# NUP153 Nuclear pore complex protein Nup153 in Homo sapiens (entries 1 to 247 of 988)

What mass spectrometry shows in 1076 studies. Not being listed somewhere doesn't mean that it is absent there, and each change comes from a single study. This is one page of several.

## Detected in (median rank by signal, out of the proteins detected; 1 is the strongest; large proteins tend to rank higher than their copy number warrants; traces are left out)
JJN-3 cells	no. 93 of 8400 (1 study)
RC-K8 cells	no. 95 of 7800 (1 study)
fibroblasts (Homo sapiens with Human betaherpesvirus 5)	no. 120 of 6900 (1 study)
NCI-H929 cells	no. 150 of 8500 (1 study)
osteosarcoma cells	no. 180 of 7100 (1 study)
HLE-B3 cells	no. 160 of 4600 (1 study)
1BR3-hTERT cells	no. 220 of 7400 (1 study)
D283 Med cells	no. 260 of 9600 (1 study)
Hep3B2.1-7 cells	no. 290 of 6600 (1 study)
OCI-Ly1 cells	no. 320 of 7900 (1 study)
ovarian clear cell carcinoma cells	no. 290 of 6100 (1 study)
fibroblasts (Homo sapiens with Murine respirovirus)	no. 320 of 7300 (1 study)
SCC13 cells	no. 250 of 4400 (1 study)
LM2 cells	no. 330 of 7400 (1 study)
embryoid bodies	no. 330 of 7200 (1 study)
NALM-6 cells	no. 360 of 8100 (1 study)
KYSE-270 cells	no. 360 of 8300 (1 study)
HaCaT cells (Homo sapiens with Human alphaherpesvirus 1)	no. 350 of 5800 (1 study)
OMM2.3 cells	no. 290 of 3300 (1 study)
HFFF-TERT fibroblasts (Homo sapiens with Human betaherpesvirus 5)	no. 430 of 7000 (2 studies, 420 to 440)
SNU-423 cells	no. 420 of 6600 (1 study)
KBM-7 cells	no. 460 of 7500 (1 study)
cultured breast cell line	no. 450 of 6900 (1 study)
giant cell tumor of bone cells	no. 480 of 7000 (1 study)
SNU-C5 cells (Homo sapiens with Escherichia coli)	no. 540 of 9100 (1 study)
HK-2 cells (Homo sapiens with Severe acute respiratory syndrome coronavirus 2)	no. 380 of 4300 (1 study)
testis	no. 440 of 5700 (1 study)
293T cells (Homo sapiens with Severe acute respiratory syndrome coronavirus 2)	no. 520 of 7600 (1 study)
bone marrow mesenchymal stem cells	no. 510 of 7100 (1 study)
Patu-T cells	no. 320 of 2800 (1 study)
SNU-C5 cells	no. 550 of 8000 (1 study)
urothelial cells (Homo sapiens with BK polyomavirus)	no. 580 of 7500 (1 study)
urothelial cells	no. 600 of 7500 (1 study)
luminal progenitor cells	no. 530 of 5800 (1 study)
AC16 cells (Homo sapiens with Severe acute respiratory syndrome coronavirus 2)	no. 470 of 4400 (1 study)
prostate cancer cells	no. 600 of 7100 (3 studies, 540 to 1900)
T-ALL cells	no. 630 of 7500 (1 study)
HEK293T cells (Homo sapiens with Human immunodeficiency virus 2)	no. 210 of 820 (1 study)
A549-hACE2 cells (Homo sapiens with Severe acute respiratory syndrome coronavirus 2)	no. 600 of 6700 (1 study)
A549-hACE2 cells	no. 600 of 6700 (1 study)
Flp-In T-REx 293 cells	no. 670 of 8300 (1 study)
fibroblasts (Homo sapiens with human cytomegalovirus)	no. 600 of 6600 (1 study)
tumor	no. 590 of 6200 (1 study)
RERF-LC-KJ cells	no. 430 of 3300 (1 study)
embryonic stem cells	no. 630 of 7100 (6 studies, 400 to 2000)
soleus muscle	no. 570 of 5800 (1 study)
naive pluripotent stem cells	no. 510 of 4300 (1 study)
mesangial cells	no. 640 of 6800 (1 study)
renal proximal tubular epithelial cells (Homo sapiens with BK polyomavirus)	no. 670 of 7500 (1 study)
renal proximal tubular epithelial cells	no. 680 of 7500 (1 study)
pericytes (Homo sapiens with Severe acute respiratory syndrome coronavirus 2)	no. 640 of 6500 (1 study)
iPSC-derived neural cells	no. 720 of 8300 (1 study)
neuroblastoma cells	no. 420 of 2700 (2 studies, 130 to 700)
HCCLM3 cells	no. 610 of 5800 (1 study)
MEL202 R625G-DEG cells	no. 720 of 7900 (1 study)
mesenchymal stem cells	no. 680 of 6900 (2 studies, 460 to 890)
foreskin fibroblasts	no. 700 of 7200 (1 study)
NCI-H1568 cells	no. 700 of 7200 (1 study)
lymphoblastoid cells	no. 500 of 3600 (2 studies, 320 to 680)
LS180 cells	no. 870 of 11000 (1 study)
SEM cells	no. 760 of 8100 (1 study)
GSC456 glioblastoma stem cells	no. 700 of 7000 (1 study)
ABC-1 cells	no. 490 of 3300 (1 study)
acute myeloid leukemia cells	no. 560 of 4300 (1 study)
1321N1 cells	no. 890 of 11000 (1 study)
HFFF-TERT fibroblasts	no. 710 of 6900 (2 studies, 470 to 950)
pericytes (Homo sapiens with Human immunodeficiency virus 1 with Severe acute respiratory syndrome coronavirus 2)	no. 700 of 6500 (1 study)
HFFF-TERT fibroblasts (Homo sapiens with Vaccinia virus)	no. 720 of 6900 (2 studies, 460 to 980)
SF188 cells	no. 450 of 2800 (1 study)
UT-7 cells	no. 670 of 5900 (1 study)
GP2d cells	no. 700 of 6200 (1 study)
Panc 10.05 cells	no. 660 of 5500 (1 study)
TIG-3 cells	no. 740 of 6700 (1 study)
N/TERT-1 keratinocytes	no. 760 of 6900 (1 study)
MD55A3 cells	no. 810 of 7700 (1 study)
SK-N-SH cells (Homo sapiens with Severe acute respiratory syndrome coronavirus 2)	no. 650 of 4600 (1 study)
MCF7 and T47D cells	no. 820 of 7400 (1 study)
MDA-MB-468 cells	no. 720 of 5600 (5 studies, 380 to 2000)
SK-MEL-28 cells	no. 820 of 7000 (2 studies, 770 to 860)
HFFF2 cells (Homo sapiens with Human betaherpesvirus 5)	no. 810 of 6800 (1 study)
293T cells	no. 730 of 5400 (2 studies, 520 to 930)
iPSC-derived neuronal cells	no. 880 of 7600 (1 study)
A549 cells (Homo sapiens with Simian adenovirus Y25 with Severe acute respiratory syndrome coronavirus 2)	no. 810 of 6400 (1 study)
TT cells	no. 920 of 8100 (1 study)
K029A cells	no. 840 of 6600 (1 study)
Hs 578T cells	no. 780 of 5600 (2 studies, 750 to 810)
Huh7 cells (Homo sapiens with MERS coronavirus)	no. 870 of 6900 (1 study)
RH36 cells	no. 680 of 4300 (1 study)
gastric cancer cell lines	no. 910 of 7500 (1 study)
COR-L24 cells	no. 980 of 8500 (1 study)
CD34+ hematopoietic stem/progenitor cells	no. 890 of 7000 (1 study)
kidney tubular epithelial cells	no. 1000 of 9200 (1 study)
PeTa cells	no. 650 of 3700 (1 study)
SaOS-2 cells	no. 790 of 5400 (2 studies, 410 to 1200)
22Rv1 cells	no. 770 of 5100 (8 studies, middle half 620 to 1300)
urothelial tumoroids	no. 670 of 3800 (1 study)
KMS-34 cells	no. 750 of 4700 (1 study)
cancer cell lines	no. 910 of 6900 (2 studies, 660 to 1200)
BeWo b30 cells	no. 700 of 4000 (1 study)
Mast97 cells	no. 1000 of 8700 (1 study)
peripheral blood mononuclear cells	no. 860 of 6100 (4 studies, 720 to 2800)
MOLT-4 cells	no. 820 of 5600 (2 studies, 350 to 1300)
iPSC-derived retinal pigment epithelium	no. 960 of 7600 (1 study)
SW1990 cells	no. 930 of 7000 (1 study)
RS4;11 cells	no. 860 of 5800 (1 study)
MFM223 and MDA-MB-231 cells	no. 940 of 6900 (1 study)
C-28/I2 cells	no. 700 of 3800 (1 study)
CD4+CCR6+ T cells	no. 800 of 5000 (1 study)
bladder cancer cell lines	no. 800 of 4900 (1 study)
urothelial tumor cells	no. 700 of 3700 (1 study)
HEK293T cells (Homo sapiens with Human immunodeficiency virus 1)	no. 320 of 800 (1 study)
fibroblasts	no. 960 of 6800 (5 studies, 320 to 2900)
SK-N-BE(2) cells (Homo sapiens with Human alphaherpesvirus 3)	no. 880 of 5600 (1 study)
LM3 cells	no. 860 of 5300 (1 study)
MAST109 cells	no. 1100 of 8700 (1 study)
KCNR cells	no. 1100 of 8700 (1 study)
Huh7 cells (Homo sapiens with Severe acute respiratory syndrome coronavirus 2)	no. 910 of 5900 (2 studies, 580 to 1200)
induced pluripotent stem cells	no. 1000 of 7300 (18 studies, middle half 780 to 1400)
SCaBER cells	no. 880 of 5400 (1 study)
cultured cancer cells	no. 1100 of 8300 (1 study)
THP-1 macrophages (Homo sapiens with Vaccinia virus)	no. 1000 of 7200 (1 study)
A1847 cells	no. 810 of 4400 (1 study)
HSMM-C3 cells	no. 790 of 4100 (1 study)
B cells	no. 860 of 4900 (2 studies, 340 to 1400)
EOL-1 cells	no. 940 of 5900 (1 study)
osteoblasts	no. 1000 of 7100 (1 study)
NB1 cells	no. 1100 of 8300 (2 studies, 770 to 1500)
pericytes	no. 1000 of 6500 (1 study)
SW480 and SW620 cells	no. 770 of 3700 (1 study)
KM12L4a cells	no. 950 of 5600 (1 study)
cervical squamous cell carcinoma cells	no. 1000 of 6300 (1 study)
LNCaP AI cells	no. 1100 of 6700 (1 study)
LP-1 cells	no. 1200 of 8100 (1 study)
dermal microvascular endothelial cells	no. 1100 of 6700 (2 studies, 940 to 1200)
UM-UC-3 cells	no. 840 of 4100 (2 studies, 620 to 1100)
Huh7 cells (Homo sapiens with SARS coronavirus)	no. 1000 of 6500 (1 study)
SK-BR-3 cells	no. 970 of 5600 (3 studies, 960 to 2000)
KG-1 cells	no. 1000 of 6000 (1 study)
lymphoma cell lines	no. 1300 of 9100 (1 study)
valve interstitial cells	no. 1200 of 7600 (1 study)
MRC-5 cells (Homo sapiens with Simian adenovirus Y25 with Severe acute respiratory syndrome coronavirus 2)	no. 1000 of 5900 (1 study)
MEG-01 cells	no. 1100 of 7300 (2 studies, 880 to 1400)
DKFZ-BT66 cells	no. 1000 of 5700 (1 study)
CD8+ CAR-T cells	no. 1100 of 6400 (1 study)
U-87 MG cells	no. 1200 of 7900 (2 studies, 760 to 1600)
PNT1A cells	no. 980 of 5300 (1 study)
Expi293F cells	no. 790 of 3400 (1 study)
RKO cells	no. 1000 of 5600 (8 studies, middle half 680 to 1200)
HFFF-TERT fibroblasts (Homo sapiens with human cytomegalovirus)	no. 1000 of 5800 (1 study)
KG-1a cells	no. 1100 of 6000 (1 study)
WaGa cells (Homo sapiens with Merkel cell polyomavirus)	no. 890 of 4200 (1 study)
SET-2 cells	no. 1100 of 5900 (1 study)
SKOV3-IP1 cells	no. 1100 of 6300 (1 study)
RPMI-8226 cells	no. 980 of 4900 (3 studies, 270 to 1200)
VM-Cub-1 cells	no. 690 of 2400 (1 study)
BT-549 cells	no. 1100 of 5900 (4 studies, 830 to 1900)
HUVEC-CS cells	no. 1100 of 5900 (1 study)
HEL92.1.7 cells	no. 1100 of 5800 (1 study)
RD cells	no. 1300 of 7700 (2 studies, 820 to 1700)
SU.86.86 cells	no. 1300 of 7900 (1 study)
OCI-AML2 cells	no. 1100 of 6100 (1 study)
CD4+ T cells	no. 1000 of 5200 (4 studies, 780 to 1800)
WM-266-4 cells	no. 720 of 2500 (1 study)
SUM159PT cells	no. 1100 of 5600 (5 studies, 690 to 2800)
PL-21 cells	no. 1100 of 5700 (1 study)
Mono-Mac-6 cells	no. 1100 of 6000 (1 study)
OCI-AML5 cells	no. 1100 of 5900 (1 study)
HaCaT cells	no. 1100 of 5800 (5 studies, 350 to 1800)
bone marrow plasma cells	no. 1000 of 4900 (2 studies, 380 to 1700)
MDA-MB-231-LM2 cells	no. 1100 of 5600 (1 study)
SD-1 cells	no. 1100 of 5700 (1 study)
MRC-5 cells	no. 1000 of 4700 (2 studies, 940 to 1100)
DAOY cells	no. 1100 of 5900 (2 studies, 890 to 1400)
SK-MEL-2 cells	no. 1200 of 6600 (1 study)
trophectoderm-like cells	no. 1400 of 8600 (1 study)
mammary epithelial and breast cancer cell lines	no. 980 of 4300 (1 study)
OPM-2 cells	no. 1400 of 8100 (1 study)
SK-OV-3 cells	no. 880 of 3400 (6 studies, 390 to 2200)
OCI cells	no. 810 of 2900 (1 study)
DKFZ-BT40 cells	no. 1100 of 5600 (1 study)
T2 cells	no. 1000 of 4700 (1 study)
K562 cells	no. 1200 of 5900 (23 studies, middle half 850 to 1700)
PLB-985 cells	no. 1200 of 5900 (1 study)
HPB-ALL cells	no. 870 of 3200 (1 study)
A549 cells (Homo sapiens with Influenza A virus)	no. 1300 of 7100 (4 studies, 400 to 2900)
MM6 cells	no. 1200 of 5900 (1 study)
prostate tumor orthograft (Homo sapiens with Mus musculus)	no. 840 of 3000 (1 study)
ovarian tumor	no. 1300 of 7300 (3 studies, 830 to 2400)
HMC3 cells	no. 1400 of 8100 (2 studies, 640 to 2100)
HEK293T cells	no. 1100 of 5300 (46 studies, middle half 770 to 1600)
HBLAK cells	no. 760 of 2400 (1 study)
HSC-6 cells	no. 890 of 3200 (1 study)
OVCAR-8 cells	no. 1200 of 6000 (3 studies, 230 to 1600)
H4 cells	no. 1100 of 5100 (1 study)
H9 embryonic stem cells	no. 1100 of 4600 (1 study)
HFFF2 cells	no. 1300 of 6700 (1 study)
A-498 cells	no. 1200 of 5300 (2 studies, 730 to 1600)
stem cell-derived cerebral organoids	no. 1200 of 5600 (1 study)
OECM-1 cells	no. 1300 of 6700 (1 study)
AMO-1 cells	no. 1000 of 3900 (2 studies, 600 to 1400)
MDA-MB-231 cells	no. 1100 of 4500 (37 studies, middle half 640 to 1600)
SKM-1 cells	no. 1200 of 6000 (1 study)
MDA-MB-435 cells	no. 720 of 2000 (1 study)
MM.1S cells	no. 1200 of 5600 (8 studies, middle half 910 to 1600)
Burkitt lymphoma tumor	no. 1100 of 4900 (1 study)
DU145 cells	no. 1300 of 6200 (2 studies, 1200 to 1400)
451Lu cells	no. 1000 of 4000 (1 study)
SH-SY5Y cells	no. 1400 of 7300 (14 studies, middle half 1100 to 1900)
pancreatic cancer cells	no. 1300 of 6300 (3 studies, 370 to 2200)
U1 cells (Homo sapiens with Human immunodeficiency virus 1)	no. 1300 of 6400 (1 study)
RCC4 cells	no. 1300 of 6300 (1 study)
T47D cells	no. 1200 of 5700 (4 studies, 930 to 1800)
A549 cells (Homo sapiens with Human adenovirus C serotype 5)	no. 1200 of 5600 (1 study)
Merkel cell carcinoma xenograft tumor (Homo sapiens with Mus musculus)	no. 1700 of 11000 (1 study)
T-REx-293 cells	no. 1400 of 7100 (2 studies, 730 to 2000)
TEX cells	no. 1300 of 6800 (1 study)
synovial membrane	no. 1400 of 7000 (1 study)
lentoid bodies	no. 1500 of 8700 (1 study)
LX-2 cells	no. 1400 of 7300 (2 studies, 1000 to 1800)
NCI-H23 cells	no. 1200 of 5400 (2 studies, 1100 to 1400)
A549 cells (Homo sapiens with Influenza B virus)	no. 1200 of 5300 (1 study)
medulloblastoma	no. 1500 of 7700 (2 studies, 1400 to 1500)
SK-N-BE(2) cells	no. 1400 of 6600 (2 studies, 820 to 1900)
OV231 cells	no. 1400 of 7200 (1 study)
Ewing sarcoma xenograft tumors (Homo sapiens with Mus musculus)	no. 1300 of 5600 (1 study)
BJ-5ta cells	no. 1300 of 6400 (1 study)
AML blasts	no. 1300 of 5800 (2 studies, 1200 to 1300)
ML-2 cells	no. 1300 of 5800 (1 study)
MIA PaCa-2 cells	no. 1300 of 6100 (9 studies, middle half 970 to 1400)
pancreatic cancer cell lines	no. 1000 of 3500 (1 study)
spleen	no. 960 of 3200 (1 study)
P12-ICHIKAWA cells	no. 980 of 3300 (1 study)
iPSC-derived astrocytes (Homo sapiens with JC polyomavirus)	no. 1500 of 7600 (1 study)
Flp-In 293 cells	no. 1500 of 7700 (1 study)
medulloblastoma tumor	no. 1600 of 8300 (1 study)
NBL-S cells	no. 1100 of 3900 (1 study)
ARPE-19 cells	no. 1400 of 6600 (2 studies, 620 to 2200)
SK-MEL-147 cells	no. 1500 of 8000 (1 study)
QH cells	no. 1000 of 3500 (1 study)
liver sinusoidal endothelial cells	no. 1400 of 6800 (1 study)
NCM460 cells	no. 640 of 1300 (1 study)
BT-474 cells	no. 1300 of 5800 (4 studies, 1200 to 2400)
glioblastoma stem cells	no. 950 of 2900 (2 studies, 710 to 1200)
H441 cells	no. 1500 of 7600 (3 studies, 850 to 2100)
SNU-387 cells	no. 1400 of 6300 (2 studies, 1000 to 1800)
EBC-1 cells	no. 1200 of 5000 (2 studies, 380 to 2100)
BLM cells	no. 1600 of 7700 (1 study)